**Os02g0709800 (GTPase activating protein-like), Oryza sativa**

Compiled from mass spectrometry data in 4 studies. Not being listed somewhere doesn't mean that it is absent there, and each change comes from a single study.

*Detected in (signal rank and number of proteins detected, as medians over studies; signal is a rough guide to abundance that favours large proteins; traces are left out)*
- leaf; #2200 of 7500 (3 studies, 1900 to 2300)
- seed; #2200 of 6000 (1 study)
- shoot (Oryza sativa with Rhizoctonia solani); #2300 of 4300 (1 study)
- shoot; #2400 of 4300 (1 study)